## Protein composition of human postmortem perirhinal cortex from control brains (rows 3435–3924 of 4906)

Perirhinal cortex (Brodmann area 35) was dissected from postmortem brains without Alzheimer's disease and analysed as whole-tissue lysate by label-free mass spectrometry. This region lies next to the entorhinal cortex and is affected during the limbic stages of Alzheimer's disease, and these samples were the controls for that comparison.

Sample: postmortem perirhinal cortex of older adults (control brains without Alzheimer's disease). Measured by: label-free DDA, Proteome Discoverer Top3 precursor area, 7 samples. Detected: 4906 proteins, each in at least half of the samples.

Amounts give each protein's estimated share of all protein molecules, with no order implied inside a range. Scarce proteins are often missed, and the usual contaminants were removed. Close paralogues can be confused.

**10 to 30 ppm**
Costars family protein ABRACL (ABRACL); Disintegrin and metalloproteinase domain-containing protein 11 (ADAM11); Adhesion G protein-coupled receptor B1 (ADGRB1); Adhesion G-protein coupled receptor G1 (ADGRG1); Hydroxyacid-oxoacid transhydrogenase, mitochondrial (ADHFE1); Alpha-2A adrenergic receptor (ADRA2A); Alkyldihydroxyacetonephosphate synthase, peroxisomal (AGPS); Angiotensinogen (AGT); Aldo-keto reductase family 1 member C3 (AKR1C3); RAC-alpha serine/threonine-protein kinase (AKT1); Chitobiosyldiphosphodolichol beta-mannosyltransferase (ALG1); AP-1 complex subunit sigma-2 (AP1S2); AP-3 complex subunit beta-1 (AP3B1); Arf-GAP with Rho-GAP domain, ANK repeat and PH domain-containing protein 1 (ARAP1); ADP-ribosylation factor 4 (ARF4); Beta-arrestin-2 (ARRB2); Autophagy-related protein 2 homolog A (ATG2A); ATP synthase mitochondrial F1 complex assembly factor 2 (ATPAF2); Barrier-to-autointegration factor (BANF1); Bcl-2-like protein 13 (BCL2L13); Beclin-1 (BECN1); Lys-63-specific deubiquitinase BRCC36 (BRCC3); BSD domain-containing protein 1 (BSDC1).
Bone marrow stromal antigen 2 (BST2); Uncharacterized protein C2orf72 (C2orf72); Carbonic anhydrase 14 (CA14); Caldesmon (CALD1); Cullin-associated NEDD8-dissociated protein 2 (CAND2); Caspase recruitment domain-containing protein 19 (CARD19); Caveolae-associated protein 2 (CAVIN2); Cell division cycle and apoptosis regulator protein 1 (CCAR1); Coiled-coil domain-containing protein 91 (CCDC91); Coiled-coil domain-containing protein 92 (CCDC92); Cerebral cavernous malformations 2 protein (CCM2); Cadherin-18 (CDH18); CUGBP Elav-like family member 1 (CELF1); Centromere protein V (CENPV); Complement factor H (CFH); Calcium and integrin-binding protein 1 (CIB1); CDGSH iron-sulfur domain-containing protein 3, mitochondrial (CISD3); H(+)/Cl(-) exchange transporter 4 (CLCN4); Calmin (CLMN); ATP-dependent Clp protease proteolytic subunit, mitochondrial (CLPP); CCR4-NOT transcription complex subunit 3 (CNOT3); Contactin-4 (CNTN4); Cytochrome c oxidase assembly factor 7 (COA7).
COMM domain-containing protein 9 (COMMD9); Coronin-2A (CORO2A); Carboxypeptidase D (CPD); Cytoplasmic polyadenylation element-binding protein 3 (CPEB3); Copine-2 (CPNE2); Oxygen-dependent coproporphyrinogen-III oxidase, mitochondrial (CPOX); Carboxypeptidase Q (CPQ); Corticotropin-releasing factor-binding protein (CRHBP); Casein kinase I isoform delta (CSNK1D); Casein kinase I isoform gamma-1 (CSNK1G1); Cathepsin G (CTSG); Copper homeostasis protein cutC homolog (CUTC); Diacylglycerol kinase iota (DGKI); Dehydrogenase/reductase SDR family member 7B (DHRS7B); 2-oxoadipate dehydrogenase complex component E1 (DHTKD1); H/ACA ribonucleoprotein complex subunit DKC1 (DKC1); DnaJ homolog subfamily C member 30, mitochondrial (DNAJC30); Inactive dipeptidyl peptidase 10 (DPP10); Probable C-mannosyltransferase DPY19L2 (DPY19L2); Probable E3 ubiquitin-protein ligase DTX3 (DTX3); Dual specificity protein phosphatase 23 (DUSP23); Protein EFR3 homolog A (EFR3A); Egl nine homolog 1 (EGLN1).
Etoposide-induced protein 2.4 homolog (EI24); ELAV-like protein 4 (ELAVL4); ELMO domain-containing protein 1 (ELMOD1); Echinoderm microtubule-associated protein-like 2 (EML2); Band 4.1-like protein 4B (EPB41L4B); Ephrin type-B receptor 6 (EPHB6); Epoxide hydrolase 4 (EPHX4); Erlin-1 (ERLIN1); Protein FAM177A1 (FAM177A1); Protein FAM50A (FAM50A); Protein FAM91A1 (FAM91A1); F-box/LRR-repeat protein 15 (FBXL15); FAD synthase (FLAD1); Formin-like protein 1 (FMNL1); FERM domain-containing protein 5 (FRMD5); Galactose-1-phosphate uridylyltransferase (GALT); Glutamyl-tRNA(Gln) amidotransferase subunit B, mitochondrial (GATB); Lysosomal acid glucosylceramidase (GBA1); Vitamin D-binding protein (GC); 2-amino-3-ketobutyrate coenzyme A ligase, mitochondrial (GCAT); GTP cyclohydrolase 1 feedback regulatory protein (GCHFR); Gem-associated protein 5 (GEMIN5); Cytokine-like nuclear factor N-PAC (GLYR1).
Guanine nucleotide-binding protein G(olf) subunit alpha (GNAL); Golgin subfamily A member 7B (GOLGA7B); GPI-anchor transamidase component GPAA1 (GPAA1); Glutamate receptor ionotropic, delta-1 (GRID1); G-rich sequence factor 1 (GRSF1); Translation factor GUF1, mitochondrial (GUF1); Histone H2B type 1-K (H2BC12); Potassium/sodium hyperpolarization-activated cyclic nucleotide-gated channel 1 (HCN1); Guanosine-3',5'-bis(diphosphate) 3'-pyrophosphohydrolase MESH1 (HDDC3); HLA class II histocompatibility antigen, DR alpha chain (HLA-DRA); Non-histone chromosomal protein HMG-14 (HMGN1); Heterogeneous nuclear ribonucleoprotein L-like (HNRNPLL); Heat shock 70 kDa protein 13 (HSPA13); 17S U2 SnRNP complex component HTATSF1 (HTATSF1); Islet cell autoantigen 1-like protein (ICA1L); Janus kinase and microtubule-interacting protein 3 (JAKMIP3); Immunoglobulin J chain (JCHAIN); Junction plakoglobin (JUP); Potassium voltage-gated channel subfamily A member 4 (KCNA4); BTB/POZ domain-containing protein KCTD21 (KCTD21); KH domain-containing, RNA-binding, signal transduction-associated protein 3 (KHDRBS3); Uncharacterized protein KIAA1671 (KIAA1671); Kinesin heavy chain isoform 5A (KIF5A).
KIF-binding protein (KIFBP); KxDL motif-containing protein 1 (KXD1); Kynurenine--oxoglutarate transaminase 1 (KYAT1); L-2-hydroxyglutarate dehydrogenase, mitochondrial (L2HGDH); Trans-3-hydroxy-L-proline dehydratase (L3HYPDH); La-related protein 6 (LARP6); LIM and cysteine-rich domains protein 1 (LMCD1); Lipase maturation factor 2 (LMF2); Lysophosphatidylcholine acyltransferase 2 (LPCAT2); Lipoma-preferred partner (LPP); Leucine-rich repeats and immunoglobulin-like domains protein 1 (LRIG1); U6 snRNA-associated Sm-like protein LSm1 (LSM1); Tyrosine-protein kinase Lyn (LYN); LysM and putative peptidoglycan-binding domain-containing protein 1 (LYSMD1); Melanoma-associated antigen D2 (MAGED2); MAP7 domain-containing protein 1 (MAP7D1); Mesoderm-specific transcript homolog protein (MEST); Transport and Golgi organization protein 1 homolog (MIA3); E3 ubiquitin-protein ligase makorin-2 (MKRN2); Vacuolar fusion protein MON1 homolog B (MON1B); DBH-like monooxygenase protein 1 (MOXD1); Large ribosomal subunit protein uL11m (MRPL11); Large ribosomal subunit protein bL21m (MRPL21).
Large ribosomal subunit protein bL35m (MRPL35); Phosphatidylinositol-3,5-bisphosphate 3-phosphatase MTMR6 (MTMR6); Poly(A) RNA polymerase, mitochondrial (MTPAP); Multivesicular body subunit 12B (MVB12B); Nck-associated protein 1-like (NCKAP1L); Nuclear receptor coactivator 5 (NCOA5); Nicastrin (NCSTN); NHL repeat-containing protein 2 (NHLRC2); Protein Niban 2 (NIBAN2); GTPase NRas (NRAS); NMDA receptor synaptonuclear signaling and neuronal migration factor (NSMF); NudC domain-containing protein 1 (NUDCD1); 8-oxo-dGDP phosphatase NUDT18 (NUDT18); ADP-ribose pyrophosphatase, mitochondrial (NUDT9); Nuclear pore complex protein Nup98-Nup96 (NUP98); Oxysterol-binding protein-related protein 11 (OSBPL11); OTU domain-containing protein 7A (OTUD7A); OTU domain-containing protein 7B (OTUD7B); P2Y purinoceptor 12 (P2RY12); Serine/threonine-protein kinase PAK 2 (PAK2); Protein PAXX (PAXX); Protocadherin-17 (PCDH17); Protocadherin-19 (PCDH19).
Pericentriolar material 1 protein (PCM1); 3',5'-cyclic-AMP phosphodiesterase 4D (PDE4D); Peroxisomal membrane protein PEX14 (PEX14); GPI inositol-deacylase (PGAP1); Geranylgeranyl transferase type-1 subunit beta (PGGT1B); GPI-anchor transamidase component PIGS (PIGS); Peptidyl-prolyl cis-trans isomerase NIMA-interacting 4 (PIN4); Type 1 phosphatidylinositol 4,5-bisphosphate 4-phosphatase (PIP4P1); Peroxisomal sarcosine oxidase (PIPOX); Putative PIP5K1A and PSMD4-like protein (PIPSL); 1-phosphatidylinositol 4,5-bisphosphate phosphodiesterase beta-3 (PLCB3); Phospholipase D1 (PLD1); Pleckstrin homology domain-containing family M member 2 (PLEKHM2); DNA-directed RNA polymerases I, II, and III subunit RPABC3 (POLR2H); Protein-serine O-palmitoleoyltransferase porcupine (PORCN); Phosphopantothenate--cysteine ligase (PPCS); Serine/threonine-protein phosphatase 2A 55 kDa regulatory subunit B beta isoform (PPP2R2B); Serine/threonine-protein phosphatase 2A 55 kDa regulatory subunit B gamma isoform (PPP2R2C); Serine/threonine-protein phosphatase 4 catalytic subunit (PPP4C); Serine/threonine-protein phosphatase 6 catalytic subunit (PPP6C); Prickle-like protein 2 (PRICKLE2); Protein PRRC2A (PRRC2A); Peroxiredoxin-like 2A (PRXL2A).
Presenilin-1 (PSEN1); Proteasome subunit beta type-8 (PSMB8); Proteasome activator complex subunit 3 (PSME3); Prostaglandin reductase 3 (PTGR3); Pituitary tumor-transforming gene 1 protein-interacting protein (PTTG1IP); Pumilio homolog 1 (PUM1); Ras-related protein Rab-9A (RAB9A); Rab GTPase-activating protein 1-like (RABGAP1L); DNA repair protein RAD50 (RAD50); Ras-associated and pleckstrin homology domains-containing protein 1 (RAPH1); Oligoribonuclease, mitochondrial (REXO2); Required for meiotic nuclear division protein 1 homolog (RMND1); RING finger protein 214 (RNF214); Protein XRP2 (RP2); Small ribosomal subunit protein eS25 (RPS25); Ras-related protein R-Ras (RRAS); Rhotekin (RTKN); Retrotransposon Gag-like protein 8C (RTL8C); RUN and FYVE domain-containing protein 1 (RUFY1); Protein S100-A16 (S100A16); Protein S100-A9 (S100A9); Sphingosine 1-phosphate receptor 5 (S1PR5); Scaffold attachment factor B2 (SAFB2).
Myotubularin-related protein 13 (SBF2); Secretogranin-3 (SCG3); Selenocysteine lyase (SCLY); Syndecan-2 (SDC2); Protein transport protein Sec16A (SEC16A); Selenoprotein M (SELENOM); Thioredoxin reductase-like selenoprotein T (SELENOT); Semaphorin-7A (SEMA7A); Leucine-rich repeat protein SHOC-2 (SHOC2); Sodium-dependent phosphate transporter 2 (SLC20A2); Zinc transporter ZIP12 (SLC39A12); Zinc transporter ZIP6 (SLC39A6); Zinc transporter SLC39A7 (SLC39A7); SAFB-like transcription modulator (SLTM); Small integral membrane protein 20 (SMIM20); SPARC-related modular calcium-binding protein 1 (SMOC1); Histone-lysine N-methyltransferase SMYD3 (SMYD3); Synaptosomal-associated protein 47 (SNAP47); Protein SON (SON); VPS10 domain-containing receptor SorCS2 (SORCS2); Signal peptidase complex subunit 2 (SPCS2); Serine palmitoyltransferase 1 (SPTLC1); Splicing regulatory glutamine/lysine-rich protein 1 (SREK1).
Signal recognition particle 14 kDa protein (SRP14); Signal recognition particle receptor subunit alpha (SRPRA); Signal recognition particle receptor subunit beta (SRPRB); Protein phosphatase Slingshot homolog 1 (SSH1); START domain-containing protein 10 (STARD10); Signal transducer and activator of transcription 5A (STAT5A); Double-stranded RNA-binding protein Staufen homolog 1 (STAU1); STE20-related kinase adapter protein alpha (STRADA); TATA-binding protein-associated factor 2N (TAF15); TBC1 domain family member 1 (TBC1D1); Teneurin-2 (TENM2); Protein TFG (TFG); Mitochondrial import inner membrane translocase subunit Tim10 (TIMM10); Metalloproteinase inhibitor 2 (TIMP2); Transmembrane 9 superfamily member 2 (TM9SF2); Transmembrane emp24 domain-containing protein 4 (TMED4); Protein TMED8 (TMED8); Transmembrane protein 132A (TMEM132A); Transmembrane protein 177 (TMEM177); Osmosensitive cation channel TMEM63C (TMEM63C); Sigma intracellular receptor 2 (TMEM97); Lamina-associated polypeptide 2, isoforms beta/gamma (TMPO); Transportin-1 (TNPO1).
DNA topoisomerase 1 (TOP1); EKC/KEOPS complex subunit TP53RK (TP53RK); Trafficking protein particle complex subunit 13 (TRAPPC13); Trafficking protein particle complex subunit 8 (TRAPPC8); Triple QxxK/R motif-containing protein (TRIQK); Tetraspanin-15 (TSPAN15); Tau-tubulin kinase 1 (TTBK1); Tetratricopeptide repeat protein 9B (TTC9B); Thymidine phosphorylase (TYMP); U2 snRNP-associated SURP motif-containing protein (U2SURP); Ubiquitin-associated domain-containing protein 1 (UBAC1); Ubiquitin-protein ligase E3B (UBE3B); Ubiquitin domain-containing protein UBFD1 (UBFD1); Ubiquitin-like protein 5 (UBL5); Ubiquitin recognition factor in ER-associated degradation protein 1 (UFD1); Serine/threonine-protein kinase ULK3 (ULK3); Regulator of nonsense transcripts 3B (UPF3B); Ubiquitin carboxyl-terminal hydrolase 25 (USP25); Vacuolar protein-sorting-associated protein 25 (VPS25); WD repeat domain phosphoinositide-interacting protein 4 (WDR45); Y-box-binding protein 1 (YBX1); Transcriptional repressor protein YY1 (YY1); AN1-type zinc finger protein 2B (ZFAND2B).
DBIRD complex subunit ZNF326 (ZNF326); Centromere/kinetochore protein zw10 homolog (ZW10); Zyxin (ZYX); Zinc finger ZZ-type and EF-hand domain-containing protein 1 (ZZEF1).

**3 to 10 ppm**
Alpha-aminoadipic semialdehyde synthase, mitochondrial (AASS); Cholesterol transporter ABCA5 (ABCA5); ATP-binding cassette sub-family B member 6 (ABCB6); Angiotensin-converting enzyme (ACE); Adenylate cyclase type 8 (ADCY8); N-acetylglucosamine-6-phosphate deacetylase (AMDHD2); Apoptosis inhibitor 5 (API5); Arfaptin-1 (ARFIP1); ADP-ribosylation factor-like protein 8A (ARL8A); Armadillo repeat-containing protein 6 (ARMC6); Acid-sensing ion channel 1 (ASIC1); Astrotactin-1 (ASTN1); Bcl2-associated agonist of cell death (BAD); Pre-mRNA-splicing factor SPF27 (BCAS2); BLOC-1-related complex subunit 6 (BORCS6); BMP/retinoic acid-inducible neural-specific protein 2 (BRINP2); C4b-binding protein alpha chain (C4BPA); Complement component C7 (C7); Calmodulin-regulated spectrin-associated protein 1 (CAMSAP1); Membrane cofactor protein (CD46); Cell division cycle protein 16 homolog (CDC16); Ubiquitin-conjugating enzyme E2 R1 (CDC34); Centrosomal protein of 97 kDa (CEP97); Ceramide transfer protein (CERT1); Cytosolic iron-sulfur assembly component 2B (CIAO2B); C-Maf-inducing protein (CMIP); Metal transporter CNNM2 (CNNM2).
COMM domain-containing protein 3 (COMMD3); COP9 signalosome complex subunit 7b (COPS7B); Coronin-6 (CORO6); Cleavage stimulation factor subunit 1 (CSTF1); Catenin alpha-1 (CTNNA1); Catenin alpha-3 (CTNNA3); Small ribosomal subunit protein mS29 (DAP3); DCN1-like protein 3 (DCUN1D3); Diacylglycerol kinase eta (DGKH); Delta(24)-sterol reductase (DHCR24); Dehydrogenase/reductase SDR family member 11 (DHRS11); Disco-interacting protein 2 homolog A (DIP2A); DnaJ homolog subfamily C member 10 (DNAJC10); DnaJ homolog subfamily C member 12 (DNAJC12); Dedicator of cytokinesis protein 5 (DOCK5); Protein C-mannosyl-transferase DPY19L1 (DPY19L1); Protein C-mannosyl-transferase DPY19L3 (DPY19L3); Developmentally-regulated GTP-binding protein 2 (DRG2); Endothelial differentiation-related factor 1 (EDF1); EH domain-binding protein 1 (EHBP1); Elongator complex protein 4 (ELP4); Echinoderm microtubule-associated protein-like 4 (EML4); Alpha-endosulfine (ENSA); Ectonucleoside triphosphate diphosphohydrolase 1 (ENTPD1); Epidermal growth factor receptor kinase substrate 8 (EPS8); Nuclease EXOG, mitochondrial (EXOG); F-box only protein 44 (FBXO44).
Fermitin family homolog 3 (FERMT3); Protein FMC1 homolog (FMC1); Protein farnesyltransferase subunit beta (FNTB); FXYD domain-containing ion transport regulator 6 (FXYD6); GRB2-associated-binding protein 2 (GAB2); Galactose mutarotase (GALM); Polypeptide N-acetylgalactosaminyltransferase 16 (GALNT16); Guanylate-binding protein 1 (GBP1); Glutamine--fructose-6-phosphate aminotransferase [isomerizing] 1 (GFPT1); GTPase IMAP family member 1 (GIMAP1); GMP reductase 1 (GMPR); Golgi pH regulator B (GPR89B); G-protein coupled receptor-associated sorting protein 2 (GPRASP2); Alanine aminotransferase 2 (GPT2); G protein-coupled receptor kinase 5 (GRK5); Metabotropic glutamate receptor 7 (GRM7); Potassium/sodium hyperpolarization-activated cyclic nucleotide-gated channel 4 (HCN4); Probable E3 ubiquitin-protein ligase HERC1 (HERC1); Signal peptide peptidase (HM13); 5-hydroxytryptamine receptor 1A (HTR1A); Antiviral innate immune response effector IFIT1 (IFIT1); Intraflagellar transport protein 27 homolog (IFT27); Immunoglobulin heavy variable 3-74 (IGHV3-74); NF-kappa-B essential modulator (IKBKG); Interleukin-1 receptor accessory protein-like 1 (IL1RAPL1); Importin-11 (IPO11); Ubiquitin-like protein ISG15 (ISG15).
Integrin alpha-3 (ITGA3); Voltage-gated potassium channel KCNC1 (KCNC1); Kelch-like protein 26 (KLHL26); Laminin subunit beta-1 (LAMB1); Leucine-rich repeat-containing protein 20 (LRRC20); Leucine-rich repeat-containing protein 75A (LRRC75A); Leucine-rich repeat transmembrane neuronal protein 4 (LRRTM4); Luc7-like protein 3 (LUC7L3); Melanoma-associated antigen D4 (MAGED4); Protein mago nashi homolog (MAGOH); Mitogen-activated protein kinase 11 (MAPK11); Membrane-bound glycerophospholipid O-acyltransferase 2 (MBOAT2); Ubiquitin carboxyl-terminal hydrolase MINDY-1 (MINDY1); Methylmalonic aciduria type A protein, mitochondrial (MMAA); Large ribosomal subunit protein uL16m (MRPL16); Large ribosomal subunit protein bL17m (MRPL17); Large ribosomal subunit protein bL19m (MRPL19); Large ribosomal subunit protein uL3m (MRPL3); Small ribosomal subunit protein uS14m (MRPS14); Large ribosomal subunit protein mL66 (MRPS18A); Methionine-R-sulfoxide reductase B2, mitochondrial (MSRB2); Monofunctional C1-tetrahydrofolate synthase, mitochondrial (MTHFD1L); Translation initiation factor IF-2, mitochondrial (MTIF2); Myotubularin-related protein 10 (MTMR10); Mevalonate kinase (MVK); N-alpha-acetyltransferase 30 (NAA30); NAC-alpha domain-containing protein 1 (NACAD).
Probable N-acetyltransferase 14 (NAT14); Nuclear cap-binding protein subunit 1 (NCBP1); Nuclear cap-binding protein subunit 2 (NCBP2); Nectin-2 (NECTIN2); Neuroligin-3 (NLGN3); Nucleolar and coiled-body phosphoprotein 1 (NOLC1); Nucleolar protein 58 (NOP58); Nardilysin (NRDC); Cytosolic Fe-S cluster assembly factor NUBP2 (NUBP2); Oxysterol-binding protein-related protein 10 (OSBPL10); Oxysterol-binding protein-related protein 8 (OSBPL8); Oxysterol-binding protein-related protein 9 (OSBPL9); Serine/threonine-protein kinase PAK 5 (PAK5); PALM2-AKAP2 fusion protein (PALM2AKAP2); Programmed cell death protein 6 (PDCD6); Pyridoxal-dependent decarboxylase domain-containing protein 1 (PDXDC1); Retrotransposon-derived protein PEG10 (PEG10); GPI-anchor transamidase component PIGT (PIGT); Pleckstrin homology domain-containing family F member 1 (PLEKHF1); Plasminogen receptor (KT) (PLGRKT); Plexin domain-containing protein 2 (PLXDC2); DNA-directed RNA polymerase II subunit RPB1 (POLR2A); DNA-directed RNA polymerases I, II, and III subunit RPABC4 (POLR2K); Protein phosphatase 1G (PPM1G); Protein phosphatase 1 regulatory inhibitor subunit 16B (PPP1R16B); Serine/threonine-protein phosphatase 6 regulatory subunit 3 (PPP6R3); Peripherin (PRPH).
Small ribosomal subunit protein mS39 (PTCD3); Ras-related protein Rab-34 (RAB34); RNA-binding protein Raly (RALY); RNA binding protein fox-1 homolog 2 (RBFOX2); RNA-binding protein 3 (RBM3); Retinoid-binding protein 7 (RBP7); ATP-dependent DNA helicase Q1 (RECQL); Regulating synaptic membrane exocytosis protein 1 (RIMS1); Regulating synaptic membrane exocytosis protein 3 (RIMS3); E3 ubiquitin-protein ligase RING1 (RING1); E3 ubiquitin-protein transferase RMND5A (RMND5A); E3 ubiquitin-protein ligase RNF126 (RNF126); E3 ubiquitin-protein ligase BRE1B (RNF40); Large ribosomal subunit protein eL39 (RPL39); Ubiquitin-ribosomal protein eS31 fusion protein (RPS27A); Reticulon-2 (RTN2); Sacsin (SACS); SUMO-activating enzyme subunit 1 (SAE1); Sarcosine dehydrogenase, mitochondrial (SARDH); SAM and SH3 domain-containing protein 1 (SASH1); Thialysine N-epsilon-acetyltransferase (SAT2); Sodium channel protein type 1 subunit alpha (SCN1A); Signal peptidase complex catalytic subunit SEC11C (SEC11C); Stress-associated endoplasmic reticulum protein 1 (SERP1); Sphingosine-1-phosphate phosphatase 1 (SGPP1); Endophilin-B2 (SH3GLB2); SH3 and PX domain-containing protein 2B (SH3PXD2B).
Protein Shroom2 (SHROOM2); Mitochondrial S-adenosylmethionine carrier protein (SLC25A26); Mitochondrial coenzyme A transporter SLC25A42 (SLC25A42); Sodium/calcium exchanger 3 (SLC8A3); Slit homolog 1 protein (SLIT1); SWI/SNF-related matrix-associated actin-dependent regulator of chromatin subfamily A member 5 (SMARCA5); Serine/threonine-protein kinase SMG1 (SMG1); Sphingomyelin phosphodiesterase (SMPD1); Small nuclear ribonucleoprotein-associated proteins B and B' (SNRPB); Spermatogenesis-associated protein 2-like protein (SPATA2L); Testican-1 (SPOCK1); Serine racemase (SRR); Steryl-sulfatase (STS); Syntaxin-10 (STX10); Syntaxin-5 (STX5); FACT complex subunit SPT16 (SUPT16H); Synaptopodin (SYNPO); Synergin gamma (SYNRG); TGF-beta-activated kinase 1 and MAP3K7-binding protein 1 (TAB1); Treacle protein (TCOF1); Tectonin beta-propeller repeat-containing protein 2 (TECPR2); Testis-expressed protein 264 (TEX264); Transforming growth factor-beta-induced protein ig-h3 (TGFBI); Rho guanine nucleotide exchange factor TIAM1 (TIAM1); Complex I assembly factor TIMMDC1, mitochondrial (TIMMDC1); Transmembrane protein 143 (TMEM143); Transmembrane protein 208 (TMEM208).
Transmembrane protein with metallophosphoesterase domain (TMPPE); TNF receptor-associated factor 2 (TRAF2); U5 small nuclear ribonucleoprotein TSSC4 (TSSC4); Tubulin beta-6 chain (TUBB6); Dolichyl-diphosphooligosaccharide--protein glycosyltransferase subunit TUSC3 (TUSC3); Ubiquitin-ribosomal protein eL40 fusion protein (UBA52); Ubiquilin-4 (UBQLN4); Nucleolar transcription factor 1 (UBTF); UBX domain-containing protein 2B (UBXN2B); Vesicle-associated membrane protein 3 (VAMP3); Vitamin K epoxide reductase complex subunit 1 (VKORC1); Vacuole membrane protein 1 (VMP1); Vacuolar protein sorting-associated protein 4B (VPS4B); Tyrosine-protein kinase Yes (YES1); Protein YIF1B (YIF1B); YjeF N-terminal domain-containing protein 3 (YJEFN3); YTH domain-containing protein 1 (YTHDC1); Zinc finger CCCH domain-containing protein 15 (ZC3H15); E3 ubiquitin-protein ligase ZNF598 (ZNF598); Protein ZNRD2 (ZNRD2); Zinc finger and SCAN domain-containing protein 18 (ZSCAN18).